# Homo sapiens H4C1, Histone H4 (entries 1 to 280 of 1683)

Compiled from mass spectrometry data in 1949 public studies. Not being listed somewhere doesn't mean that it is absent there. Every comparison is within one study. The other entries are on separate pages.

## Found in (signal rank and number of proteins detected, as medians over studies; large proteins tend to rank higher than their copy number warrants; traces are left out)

• iPSC-derived dopaminergic neurons — #1 of 8800 (1 study)
• trophectoderm-like cells — #1 of 8600 (1 study)
• mobilized peripheral blood CD34+ cells — #1 of 8300 (1 study)
• medulloblastoma tumor — #1 of 8300 (1 study)
• leukemic stem/progenitor cells — #1 of 7800 (1 study)
• HMy2.C1R cells — #1 of 7700 (1 study)
• H441 cells — #1 of 7600 (3 studies, 1 to 10)
• OVCAR-3 cells — #1 of 7300 (3 studies, 1 to 5)
• OV81.2 cells — #1 of 7200 (1 study)
• OV231 cells — #1 of 7200 (1 study)
• hESC-derived organoids — #1 of 7200 (1 study)
• prostate cancer organoids — #1 of 7100 (1 study)
• glioma stem cells — #1 of 7000 (3 studies, 1 to 2)
• MFM223 and MDA-MB-231 cells — #1 of 6900 (1 study)
• PEO1 cells — #1 of 6300 (1 study)
• VL-17A cells — #1 of 6100 (1 study)
• AML cells — #1 of 6000 (3 studies, 1 to 140)
• cultured adipocytes — #1 of 6000 (1 study)
• pelvis bone marrow — #1 of 5500 (1 study)
• vertebra bone marrow — #1 of 5400 (1 study)
• iPSC-derived cardioids — #1 of 4600 (1 study)
• 143B cells — #1 of 4500 (1 study)
• limbal epithelial stem cells — #1 of 4100 (1 study)
• NBL-S cells — #1 of 3900 (1 study)
• pheochromocytoma cells — #1 of 3600 (1 study)
• iPSC-derived podocytes — #1 of 3400 (1 study)
• frontal lobe — #1 of 3000 (1 study)
• MV4-11 cells — #2 of 6300 (6 studies, 1 to 30)
• AML blasts — #2 of 5800 (2 studies, 1 to 2)
• bone marrow leukemic blasts — #1 of 2200 (1 study)
• MOLM-13 cells — #2 of 4800 (4 studies, 1 to 26)
• Flp-In T-REx 293 cells — #2 of 8300 (1 study)
• KYSE-270 cells — #2 of 8300 (1 study)
• microglia — #2 of 7200 (1 study)
• Huh7 cells (Homo sapiens with MERS coronavirus) — #2 of 6900 (1 study)
• LPS141 cells — #2 of 6600 (1 study)
• SK-MEL-2 cells — #2 of 6600 (1 study)
• gastric tumor tissue immune cells — #1 of 1600 (1 study)
• CD8+ CAR-T cells — #2 of 6400 (1 study)
• VCaP cells — #2 of 6300 (2 studies, 1 to 3)
• A375R cells — #2 of 5600 (1 study)
• peripheral blood leukemia cells — #2 of 5600 (3 studies, 2 to 4)
• HEL cells — #2 of 5500 (1 study)
• PNT1A cells — #2 of 5300 (1 study)
• IGROV1 cells — #2 of 5200 (1 study)
• CD4+ CAR-T cells — #2 of 5100 (1 study)
• CD4+CCR6+ T cells — #2 of 5000 (1 study)
• RD cells — #2 of 7700 (2 studies, 1 to 4)
• SUP-T1 cells — #2 of 2700 (2 studies, 1 to 2)
• neural progenitor cells — #2 of 4700 (4 studies, 1 to 33)
• iPSC-derived cardiomyocyte differentiation culture — #2 of 4400 (1 study)
• intracellular in epithelial cells (Pseudomonas aeruginosa with Homo sapiens) — #2 of 4200 (1 study)
• intermediate monocytes — #2 of 4100 (1 study)
• CD34+ bone marrow cells — #2 of 4100 (1 study)
• COR-L24 cells — #3 of 8500 (1 study)
• T cells — #2 of 3700 (7 studies, 1 to 37)
• LOUCY cells — #2 of 3600 (1 study)
• CCRF-CEM cells — #2 of 3600 (1 study)
• TT cells — #3 of 8100 (1 study)
• cerebellar white matter — #1 of 890 (1 study)
• induced regulatory T cells — #2 of 3500 (1 study)
• activated CD4+ T cells — #2 of 3400 (1 study)
• teratoma — #2 of 3400 (1 study)
• PEER cells — #2 of 3400 (1 study)
• 293T cells (Homo sapiens with Severe acute respiratory syndrome coronavirus 2) — #3 of 7600 (1 study)
• striatum — #1 of 840 (1 study)
• MOLT-16 cells — #2 of 3400 (1 study)
• gastric cancer cell lines — #3 of 7500 (1 study)
• P12-ICHIKAWA cells — #2 of 3300 (1 study)
• HSB-2 cells — #2 of 3300 (1 study)
• subplate — #1 of 830 (1 study)
• OMM2.3 cells — #2 of 3300 (1 study)
• HPB-ALL cells — #2 of 3200 (1 study)
• HSC-6 cells — #2 of 3200 (1 study)
• MelJuSo cells — #2 of 5000 (2 studies, 2 to 3)
• CD3+ T cells — #2 of 3100 (1 study)
• QBI-293 cells — #3 of 7000 (1 study)
• dorsal subventricular zone — #1 of 770 (1 study)
• lateral ganglionic eminence — #1 of 770 (1 study)
• regulatory T cells — #2 of 3100 (1 study)
• thymus — #2 of 3100 (1 study)
• medial ganglionic eminence — #1 of 760 (1 study)
• JHOC-5 cells — #3 of 6900 (2 studies, 1 to 5)
• brainstem organoids — #2 of 3000 (1 study)
• LNCaP AI cells — #3 of 6700 (1 study)
• conventional CD4+ T cells — #2 of 3000 (1 study)
• Huh7 cells (Homo sapiens with SARS coronavirus) — #3 of 6500 (1 study)
• monocytes (Homo sapiens with Zika virus) — #2 of 2800 (1 study)
• colon cancer cells — #3 of 6100 (1 study)
• kidney organoids — #2 of 3800 (2 studies, 1 to 4)
• hCMEC/D3 cells — #3 of 5500 (2 studies, 2 to 4)
• pelvis — #3 of 5400 (1 study)
• NCI-H660 cells — #4 of 9500 (1 study)
• LN-18 cells — #2 of 2300 (1 study)
• MKN cells — #2 of 2200 (1 study)
• Burkitt lymphoma tumor — #3 of 4900 (1 study)
• stem cell-derived islets — #3 of 4700 (1 study)
• lung microvascular endothelial cells — #3 of 4600 (1 study)
• Ramos cells — #3 of 4500 (5 studies, 3 to 330)
• Huh7 xenograft tumor (Homo sapiens with Mus musculus) — #3 of 4400 (1 study)
• OCI-AML3 cells — #3 of 4300 (3 studies, 1 to 24)
• medulloblastoma — #4 of 7700 (2 studies, 1 to 7)
• naive B cells — #2 of 1800 (1 study)
• Huh7 cells (Homo sapiens with Dengue virus) — #2 of 1800 (1 study)
• Huh7 cells (Homo sapiens with Zika virus) — #2 of 1800 (1 study)
• HT-29 cells — #4 of 7100 (6 studies, 2 to 440)
• Huh7 cells (Homo sapiens with Poliovirus) — #2 of 1800 (1 study)
• rectal cancer — #3 of 4000 (1 study)
• astrocytes — #3 of 4000 (3 studies, 1 to 58)
• MKL-1 cells (Homo sapiens with Merkel cell polyomavirus) — #3 of 3900 (1 study)
• ChiPS4 cells — #3 of 3900 (1 study)
• Merkel cell carcinoma xenograft tumor (Homo sapiens with Mus musculus) — #5 of 11000 (1 study)
• colorectal adenoma — #4 of 5200 (2 studies, 3 to 4)
• CuFi-5 cells — #3 of 3700 (1 study)
• SK-HEP-1 cells — #3 of 3600 (1 study)
• H460 cells — #4 of 4800 (2 studies, 1 to 6)
• Purkinje cells — #3 of 3400 (1 study)
• iPSC-derived neural stem cells (Homo sapiens with Zika virus) — #2 of 1500 (1 study)
• SK-N-SH cells — #3 of 3300 (1 study)
• induced neurons — #4 of 5900 (5 studies, 1 to 200)
• ALL-SIL cells — #3 of 3300 (1 study)
• HepG2 cells — #4 of 5800 (21 studies, middle half 2 to 27)
• PSN1 cells — #5 of 8900 (1 study)
• SK-N-SH cells (Homo sapiens with Japanese encephalitis virus) — #3 of 3200 (1 study)
• HD-MB03 cells — #4 of 4300 (2 studies, 3 to 4)
• lung adenocarcinoma cells — #4 of 5600 (3 studies, 3 to 7)
• NCI-H2030 cells — #4 of 5600 (2 studies, 2 to 6)
• SK-N-BE(2) cells (Homo sapiens with Human alphaherpesvirus 3) — #4 of 5600 (1 study)
• T-REx-293 cells — #4 of 7100 (2 studies, 2 to 7)
• peripheral blood AML blasts — #4 of 5500 (1 study)
• SW1463 cells — #5 of 8600 (1 study)
• cerebral organoids — #4 of 5400 (9 studies, middle half 2 to 6)
• 293T cells — #4 of 5400 (2 studies, 1 to 7)
• cultured cancer cells — #5 of 8300 (1 study)
• duodenum — #2 of 1300 (2 studies, 1 to 3)
• LGG275 astrocytoma cells — #4 of 5300 (1 study)
• AGS cells — #4 of 5300 (3 studies, 3 to 11)
• olfactory neuroepithelial cells — #3 of 2900 (1 study)
• gingival fibroblasts (Homo sapiens with Human alphaherpesvirus 1) — #4 of 5200 (1 study)
• AMO-1 cells — #4 of 3900 (2 studies, 2 to 5)
• LS1034 cells — #5 of 7900 (1 study)
• HT-1080 cells — #4 of 5000 (5 studies, 2 to 8)
• OVSAHO cells — #4 of 5000 (1 study)
• NIH:OVCAR-3 cells — #4 of 4900 (1 study)
• ES-2 cells — #4 of 4800 (1 study)
• CD4+ T cells — #3 of 2700 (5 studies, 1 to 7)
• IMR-90 cells — #5 of 7500 (1 study)
• diffuse intrinsic pontine glioma cells — #3 of 2600 (1 study)
• exocrine pancreas — #4 of 5800 (2 studies, 3 to 6)
• SH-SY5Y cells — #5 of 7100 (15 studies, middle half 2 to 12)
• fibroblasts — #4 of 5700 (6 studies, 1 to 61)
• BEAS-2B cells — #3 of 2500 (3 studies, 2 to 4)
• exocrine pancreas parenchyma — #3 of 2500 (1 study)
• skull bone marrow — #4 of 4300 (1 study)
• iPSC-derived astrocytes — #5 of 6800 (3 studies, 4 to 15)
• NCI-H23 cells — #4 of 5400 (2 studies, 4 to 5)
• skull — #4 of 4200 (2 studies)
• Huh7 cells — #5 of 6500 (14 studies, middle half 1 to 10)
• WaGa cells (Homo sapiens with Merkel cell polyomavirus) — #4 of 4200 (1 study)
• peripheral blood leukocytes — #4 of 4100 (1 study)
• RCC4 cells — #5 of 6300 (1 study)
• SW620 cells — #4 of 5000 (6 studies, 1 to 42)
• jejunal enterocytes — #5 of 6200 (1 study)
• MEG-01 cells — #6 of 7300 (2 studies, 1 to 10)
• monocytes — #4 of 2900 (4 studies, 2 to 6)
• vertebra — #5 of 5700 (1 study)
• macrophages — #4 of 3600 (2 studies)
• OE33 cells — #4 of 4600 (2 studies, 2 to 7)
• brain microvascular endothelial cells — #5 of 5300 (3 studies, 4 to 10)
• HEK293T cells (Homo sapiens with Severe acute respiratory syndrome coronavirus 2) — #5 of 5200 (1 study)
• KARPAS-45 cells — #4 of 3400 (1 study)
• OMM2.5 cells — #4 of 3400 (1 study)
• brain organoids (Homo sapiens with Oropouche virus) — #5 of 5200 (1 study)
• melanoma — #6 of 7300 (3 studies, 4 to 550)
• KURAMOCHI cells — #5 of 5100 (1 study)
• retina — #4 of 4100 (2 studies, 2 to 7)
• spleen — #4 of 3200 (1 study)
• SK-N-SH cells (Homo sapiens with West Nile virus) — #4 of 3200 (1 study)
• D283 Med cells — #7 of 9600 (1 study)
• ERα-CALUX cells — #5 of 4700 (1 study)
• SK-N-BE(2)-C cells — #5 of 4700 (1 study)
• iPSC-derived neurons — #6 of 6800 (6 studies, 1 to 62)
• iPSC-derived endothelial cells — #6 of 6700 (1 study)
• iPSC-derived midbrain progenitor cells — #6 of 6700 (1 study)
• OCI cells — #4 of 2900 (1 study)
• jejunal mucosa — #6 of 6400 (1 study)
• intestinal organoid monolayers (Homo sapiens with microbial community) — #6 of 6300 (1 study)
• distal colon — #3 of 1600 (1 study)
• CHLA-266 cells — #4 of 2700 (1 study)
• RH36 cells — #5 of 4300 (1 study)
• melanoma tumor — #4 of 2700 (1 study)
• peripheral blood mononuclear cells — #6 of 6100 (4 studies, 2 to 22)
• pancreatic duct-like organoids — #5 of 4200 (1 study)
• iPSC-derived neural stem cells — #3 of 1500 (1 study)
• iPSC-derived neural stem cells (Homo sapiens with Dengue virus) — #3 of 1500 (1 study)
• Jurkat cells — #6 of 5000 (20 studies, middle half 4 to 14)
• ACH-3P cells — #4 of 2600 (1 study)
• SU.86.86 cells — #7 of 7900 (1 study)
• MD55A3 cells — #7 of 7700 (1 study)
• blood neutrophils — #5 of 3800 (9 studies, middle half 2 to 7)
• A375 cells — #6 of 5500 (15 studies, middle half 3 to 24)
• BE(2)-C cells — #6 of 5400 (2 studies, 1 to 11)
• prostate cancer cells — #6 of 4500 (4 studies, 1 to 9)
• induced pluripotent stem cells — #7 of 7200 (19 studies, middle half 2 to 36)
• cardiac organoids — #6 of 5200 (2 studies)
• HMC3 cells — #8 of 8100 (2 studies, 3 to 12)
• HAP1 cells — #7 of 7000 (12 studies, middle half 2 to 16)
• H4 cells — #6 of 5100 (1 study)
• ascending colon — #4 of 2300 (1 study)
• NUGC cells — #4 of 2200 (1 study)
• kidney tubules — #6 of 5000 (1 study)
• jejunal enteroids — #7 of 6700 (1 study)
• MCF10A cells — #5 of 3400 (11 studies, middle half 2 to 16)
• ABC-1 cells — #5 of 3300 (1 study)
• T-ALL cells — #6 of 4800 (2 studies, 1 to 11)
• endothelial colony forming cells — #8 of 8300 (1 study)
• iPSC-derived cardiomyocytes — #6 of 4600 (8 studies, middle half 3 to 12)
• kidney cortex — #5 of 3100 (3 studies, 1 to 28)
• SK-MEL-147 cells — #8 of 8000 (1 study)
• HepAD38 cells — #6 of 4400 (1 study)
• H1975 cells — #5 of 3000 (1 study)
• EGI-1 cells — #7 of 5800 (1 study)
• glioblastoma stem cells — #5 of 2900 (2 studies, 3 to 7)
• Calu-3 cells — #8 of 7400 (2 studies, 2 to 14)
• lung tumor — #6 of 4100 (4 studies, 6 to 1700)
• CD8+ T cell clones — #5 of 2800 (1 study)
• JeKo-1 cells — #7 of 5500 (1 study)
• thyroid gland — #6 of 4000 (3 studies, 3 to 7)
• lung alveoli — #4 of 1700 (1 study)
• kidney endothelial cells — #9 of 8500 (1 study)
• SW480 cells — #8 of 6700 (8 studies, middle half 2 to 18)
• patient-derived tumoroids — #8 of 6600 (1 study)
• HEK293T cells — #7 of 5100 (48 studies, middle half 2 to 100)
• sperm — #5 of 2600 (9 studies, middle half 4 to 19)
• CaOV3 cells — #7 of 5000 (1 study)
• THP-1 cells (Homo sapiens with Semliki Forest virus) — #7 of 4900 (1 study)
• ovary — #6 of 3600 (2 studies, 4 to 8)
• cortical organoids — #7 of 4800 (5 studies, 1 to 210)
• neuroblastoma cells — #4 of 1600 (3 studies, 2 to 5)
• pancreatic cancer cells — #8 of 6300 (3 studies, 2 to 15)
• LN-229 cells — #4 of 2000 (2 studies, 3 to 6)
• proximal colon — #4 of 1600 (1 study)
• hematopoietic stem cells — #6 of 3500 (1 study)
• UMRC-2 cells — #5 of 2400 (1 study)
• A2780 cells — #8 of 6100 (4 studies, 2 to 130)
• terminal ileum — #4 of 1500 (1 study)
• gastric tumor tissue — #4 of 1500 (1 study)
• spinal cord — #3 of 820 (1 study)
• breast tumor — #6 of 3200 (9 studies, middle half 2 to 11)
• C1R cells — #5 of 2200 (1 study)
• differentiated neurons — #6 of 3200 (1 study)
• A549-ACE2 cells (Homo sapiens with Severe acute respiratory syndrome-related coronavirus) — #8 of 5700 (1 study)
• mature scar — #4 of 1400 (1 study)
• DKFZ-BT40 cells — #8 of 5600 (1 study)
• pancreatic tumor epithelium — #6 of 3200 (1 study)
• tumor pericytes — #8 of 5600 (1 study)
• THP-1 cells — #7 of 4200 (18 studies, middle half 2 to 17)
• lung endothelial cells — #10 of 8500 (1 study)
• brain endothelial cells — #10 of 8500 (1 study)
• iPSC-derived cardiac cells — #9 of 6800 (1 study)
• naive T cells — #8 of 5400 (1 study)
• liver endothelial cells — #10 of 8400 (1 study)
• HSMM-C3 cells — #7 of 4100 (1 study)
• thoracic aorta — #9 of 6800 (1 study)
• CD8+ T cells — #5 of 2100 (5 studies, 3 to 12)
• TEX cells — #9 of 6800 (1 study)
• MIA PaCa-2 cells — #8 of 5100 (13 studies, middle half 5 to 85)
• enteroids — #9 of 6300 (1 study)
• LS180 cells — #12 of 11000 (1 study)
• ovarian tumor — #10 of 7300 (3 studies, 6 to 42)
• HEK293 cells — #8 of 5300 (54 studies, middle half 2 to 52)
• QH cells — #7 of 3500 (1 study)
• U-87 MG cells — #8 of 5200 (4 studies, 1 to 37)
• WM989-A6-G3 cells — #2 of 280 (1 study)
• oral squamous cell carcinoma — #8 of 4600 (1 study)
• SeAx cells — #7 of 3500 (1 study)
• iPSC-derived macrophages — #8 of 4500 (4 studies, 4 to 13)
• C3A cells — #7 of 3400 (1 study)
• colon — #6 of 2500 (10 studies, middle half 4 to 12)
• SK-MEL-28 cells — #10 of 7000 (2 studies, 2 to 18)